# Homo sapiens ATR Serine/threonine-protein kinase ATR (entries 1 to 175 of 351)

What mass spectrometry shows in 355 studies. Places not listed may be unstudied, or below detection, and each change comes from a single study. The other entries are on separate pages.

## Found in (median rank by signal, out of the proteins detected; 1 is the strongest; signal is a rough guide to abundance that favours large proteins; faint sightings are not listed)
  OV81.2 cells	rank 540 of 7200 (1 study)
  PEO1 cells	rank 520 of 6300 (1 study)
  LM2 cells	rank 790 of 7400 (1 study)
  OCI-Ly1 cells	rank 940 of 7900 (1 study)
  OV231 cells	rank 1100 of 7200 (1 study)
  D283 Med cells	rank 1400 of 9600 (1 study)
  colon cancer cells	rank 1100 of 6100 (1 study)
  cervical squamous cell carcinoma cells	rank 1400 of 6300 (1 study)
  NCI-H929 cells	rank 1700 of 8500 (1 study)
  A1847 cells	rank 1200 of 4400 (1 study)
  SNU-C5 cells (Homo sapiens with Escherichia coli)	rank 1800 of 9100 (1 study)
  JJN-3 cells	rank 1800 of 8400 (1 study)
  HT-1080 cells	rank 1800 of 8200 (3 studies, 1600 to 2600)
  SK-MEL-28 cells	rank 2100 of 11000 (1 study)
  SNU-C5 cells	rank 1900 of 8000 (1 study)
  KBM-7 cells	rank 1900 of 7500 (1 study)
  QH cells	rank 1300 of 3500 (1 study)
  RC-K8 cells	rank 2000 of 7800 (1 study)
  KYSE-270 cells	rank 2000 of 8300 (1 study)
  UM-UC-3 cells	rank 1500 of 4100 (2 studies, 1100 to 1800)
  germinal vesicle oocytes	rank 1800 of 6000 (1 study)
  2-cell embryo	rank 1900 of 6100 (1 study)
  HCCLM3 cells	rank 1900 of 5800 (1 study)
  SNU-423 cells	rank 2000 of 6600 (1 study)
  OVCAR-3 cells	rank 2300 of 8700 (2 studies, 240 to 4300)
  22Rv1 cells	rank 1900 of 6200 (2 studies, 1900 to 2000)
  H460 cells	rank 2000 of 6500 (1 study)
  TIG-3 cells	rank 2100 of 6700 (1 study)
  MDA-MB-231-LM2 cells	rank 2000 of 5600 (1 study)
  Caco-2 cells	rank 2300 of 7100 (2 studies, 1100 to 3400)
  K029A cells	rank 2200 of 6600 (1 study)
  1321N1 cells	rank 2800 of 11000 (1 study)
  HAP1 cells	rank 2300 of 7100 (9 studies, middle half 1900 to 3700)
  mesenchymal stem cells	rank 2200 of 6300 (1 study)
  blastocyst	rank 2100 of 5800 (1 study)
  A549 cells (Homo sapiens with Influenza A virus)	rank 2600 of 8800 (2 studies, 2500 to 2800)
  OE33 cells	rank 2000 of 4600 (2 studies, 570 to 3300)
  PANC-1 cells	rank 2500 of 7200 (4 studies, 1800 to 2900)
  low-grade serous ovarian cancer cells	rank 1700 of 3400 (1 study)
  renal proximal tubular epithelial cells	rank 2600 of 7500 (1 study)
  SK-BR-3 cells	rank 2200 of 5600 (1 study)
  LS180 cells	rank 3100 of 11000 (1 study)
  melanoma cells	rank 2600 of 7400 (1 study)
  renal proximal tubular epithelial cells (Homo sapiens with BK polyomavirus)	rank 2600 of 7500 (1 study)
  glioma stem cells	rank 2800 of 8500 (2 studies, 1800 to 3800)
  HMC3 cells	rank 2700 of 8200 (1 study)
  SU.86.86 cells	rank 2700 of 7900 (1 study)
  BT-474 cells	rank 2500 of 6100 (3 studies, 1100 to 5800)
  cholangiocytes	rank 2800 of 7500 (1 study)
  MDA-MB-468 cells	rank 2600 of 6700 (3 studies, 2100 to 4000)
  LS1034 cells	rank 2800 of 7900 (1 study)
  giant cell tumor of bone cells	rank 2700 of 7000 (1 study)
  SUM159PT cells	rank 2600 of 6400 (3 studies, 2200 to 2800)
  U937 cells	rank 2800 of 7300 (1 study)
  HCT116 cells	rank 2700 of 6700 (14 studies, middle half 2400 to 3400)
  TEX cells	rank 2800 of 6800 (1 study)
  NALM-6 cells	rank 3000 of 8100 (1 study)
  pancreatic cancer cells	rank 2800 of 7000 (2 studies, 2600 to 3100)
  peripheral blood leukemia cells	rank 2600 of 5800 (1 study)
  urothelial cells (Homo sapiens with BK polyomavirus)	rank 3000 of 7500 (1 study)
  testis	rank 2600 of 5700 (1 study)
  PSN1 cells	rank 3300 of 8900 (1 study)
  A375 cells	rank 2700 of 6100 (11 studies, middle half 2200 to 3900)
  hepatocyte-like cells	rank 2000 of 3300 (1 study)
  MM.1S cells	rank 3100 of 7600 (2 studies, 2000 to 4200)
  SH-SY5Y cells	rank 3400 of 9400 (5 studies, 2300 to 5700)
  urothelial cells	rank 3100 of 7500 (1 study)
  Calu-3 cells (Homo sapiens with Severe acute respiratory syndrome coronavirus 2)	rank 3100 of 7400 (3 studies, 1700 to 5100)
  MIA PaCa-2 cells	rank 2900 of 6100 (5 studies, 1900 to 4000)
  cultured breast cell line	rank 3100 of 6900 (1 study)
  iPSC-derived neurons	rank 2900 of 6300 (2 studies, 1600 to 4200)
  osteosarcoma cells	rank 3100 of 7100 (1 study)
  bone marrow mesenchymal stem cells	rank 3100 of 7100 (1 study)
  T2 cells	rank 2500 of 4700 (1 study)
  RKO cells	rank 3100 of 7100 (4 studies, 1800 to 3400)
  THP-1 macrophages (Homo sapiens with Vaccinia virus)	rank 3200 of 7200 (1 study)
  cultured cancer cells	rank 3400 of 8300 (1 study)
  iPSC-derived macrophages	rank 3600 of 9100 (1 study)
  fibroblasts (Homo sapiens with Human betaherpesvirus 5)	rank 3100 of 6900 (1 study)
  THP-1 macrophages	rank 3200 of 7100 (1 study)
  HFF-1 cells	rank 2800 of 5400 (1 study)
  NCI-H1975 cells	rank 3400 of 7900 (1 study)
  bladder cancer cell lines	rank 2700 of 4900 (1 study)
  K562 cells	rank 3200 of 7300 (11 studies, middle half 2800 to 4700)
  KM12 cells	rank 3100 of 6700 (1 study)
  HL-60 cells	rank 2900 of 5600 (2 studies, 2300 to 3500)
  lymphoma cell lines	rank 3700 of 9100 (1 study)
  kidney tubular epithelial cells	rank 3700 of 9200 (1 study)
  SCaBER cells	rank 2800 of 5400 (1 study)
  NIH:OVCAR-3 cells	rank 2700 of 4900 (1 study)
  HaCaT cells	rank 3500 of 8400 (3 studies, 3200 to 5300)
  SW480 cells	rank 3400 of 7900 (5 studies, 2600 to 4300)
  cancer cell lines	rank 3100 of 6600 (1 study)
  transplanted colon organoids	rank 3200 of 6700 (1 study)
  Huh7 cells (Homo sapiens with MERS coronavirus)	rank 3200 of 6900 (1 study)
  A549 cells (Homo sapiens with Simian adenovirus Y25 with Severe acute respiratory syndrome coronavirus 2)	rank 3100 of 6400 (1 study)
  Flp-In T-REx 293 cells	rank 3600 of 8300 (1 study)
  fibroblasts	rank 3200 of 6800 (1 study)
  A431 cells	rank 3500 of 8000 (2 studies, 3400 to 3700)
  T-ALL cells	rank 3400 of 7500 (1 study)
  KCNR cells	rank 3800 of 8700 (1 study)
  GSC456 glioblastoma stem cells	rank 3400 of 7000 (1 study)
  HPNE cells	rank 2800 of 4900 (1 study)
  GAMG cells	rank 3400 of 7000 (2 studies, 3200 to 3600)
  SaOS-2 cells	rank 3400 of 7000 (1 study)
  Ramos cells	rank 3300 of 6700 (2 studies, 3200 to 3400)
  NB1 cells	rank 3700 of 8300 (2 studies, 2100 to 5400)
  MDA-MB-231 cells	rank 3300 of 6600 (11 studies, middle half 2600 to 4100)
  hTERT RPE-1 cells	rank 3500 of 7100 (1 study)
  mesangial cells	rank 3400 of 6800 (1 study)
  MEG-01 cells	rank 3500 of 7400 (1 study)
  Caco-2 cells (Homo sapiens with Severe acute respiratory syndrome coronavirus 2)	rank 3500 of 7400 (1 study)
  HFFF2 cells	rank 3400 of 6700 (1 study)
  Hep3B2.1-7 cells	rank 3400 of 6600 (1 study)
  Huh7 cells	rank 3600 of 7600 (5 studies, 3200 to 4400)
  DLD-1 cells	rank 3900 of 8900 (3 studies, 1400 to 4700)
  Mast97 cells	rank 3900 of 8700 (1 study)
  NCI-H292 cells	rank 3200 of 6000 (1 study)
  tumor pericytes	rank 3100 of 5600 (1 study)
  glioblastoma cells	rank 3500 of 6800 (2 studies, 2800 to 4200)
  AsPC-1 cells	rank 3100 of 5300 (2 studies, 2800 to 3400)
  HaCaT cells (Homo sapiens with Human alphaherpesvirus 1)	rank 3200 of 5800 (1 study)
  HMy2.C1R cells	rank 3800 of 7700 (1 study)
  A549 cells (Homo sapiens with Human adenovirus C serotype 5)	rank 3200 of 5600 (1 study)
  enteroids	rank 3400 of 6300 (1 study)
  MCF7 cells	rank 3700 of 7300 (10 studies, middle half 3300 to 4400)
  aortic smooth muscle cells	rank 3100 of 5300 (1 study)
  HEK293T cells	rank 3700 of 7200 (19 studies, middle half 2700 to 4400)
  A549 cells (Homo sapiens with Influenza B virus)	rank 3200 of 5300 (1 study)
  colorectal cancer organoids	rank 3500 of 6300 (2 studies, 2500 to 4400)
  THP-1 cells	rank 3400 of 6000 (4 studies, 2500 to 4300)
  HCT-15 cells	rank 3200 of 5400 (1 study)
  U2OS cells	rank 3800 of 7500 (8 studies, middle half 3000 to 4400)
  HEK293 cells	rank 3800 of 7200 (21 studies, middle half 3100 to 4300)
  colon organoids	rank 3900 of 7500 (1 study)
  MEL202 R625G-DEG cells	rank 4000 of 7900 (1 study)
  umbilical vein endothelial cells	rank 3600 of 6500 (1 study)
  T-REx-293 cells	rank 4200 of 8900 (1 study)
  SW620 cells	rank 3700 of 6800 (3 studies, 3600 to 4400)
  ES-2 cells	rank 3100 of 4800 (1 study)
  foreskin fibroblasts	rank 4300 of 9000 (1 study)
  N/TERT-1 keratinocytes	rank 3700 of 6900 (1 study)
  MAST109 cells	rank 4200 of 8700 (1 study)
  LM3 cells	rank 3300 of 5300 (1 study)
  embryonic stem cells	rank 4100 of 8000 (4 studies, 3300 to 4300)
  choroid plexus organoids	rank 3600 of 6300 (1 study)
  SW1463 cells	rank 4200 of 8600 (1 study)
  BLM cells	rank 4000 of 7700 (1 study)
  osteoblasts	rank 3900 of 7100 (1 study)
  A2780 cells	rank 3900 of 7300 (1 study)
  placenta barrier model	rank 3900 of 7000 (1 study)
  HFFF2 cells (Homo sapiens with Human betaherpesvirus 5)	rank 3800 of 6800 (1 study)
  LNCaP cells	rank 4400 of 8800 (1 study)
  NCI-H660 cells	rank 4500 of 9500 (1 study)
  SW1990 cells	rank 3900 of 7000 (1 study)
  COR-L24 cells	rank 4300 of 8500 (1 study)
  T47D cells	rank 3600 of 5900 (3 studies, 2100 to 3700)
  HPAC cells	rank 3700 of 6100 (1 study)
  H1299 cells	rank 4100 of 7500 (2 studies, 3100 to 5000)
  Panc 10.05 cells	rank 3500 of 5500 (1 study)
  DKFZ-BT66 cells	rank 3600 of 5700 (1 study)
  induced pluripotent stem cells	rank 4200 of 7900 (8 studies, middle half 3700 to 4400)
  AML cells	rank 3600 of 5700 (1 study)
  Calu-3 cells	rank 4100 of 7400 (2 studies, 3100 to 5100)
  GP2d cells	rank 3800 of 6200 (1 study)
  H441 cells	rank 4300 of 7700 (2 studies, 3300 to 5200)
  U-87 MG cells	rank 4300 of 7900 (2 studies, 4000 to 4600)
  BT-20 cells	rank 4400 of 8100 (1 study)
  intestinal epithelial cell monolayers	rank 3600 of 5500 (1 study)
  HEK293T cells (Homo sapiens with Severe acute respiratory syndrome coronavirus 2)	rank 3500 of 5200 (1 study)
  A375R cells	rank 3700 of 5600 (1 study)
  A549 cells	rank 4300 of 7500 (11 studies, middle half 3700 to 4900)
  Hs 578T cells	rank 3700 of 5500 (1 study)
  DU145 cells	rank 3800 of 6000 (1 study)
  MCF10A cells	rank 4100 of 6800 (4 studies, 2500 to 6400)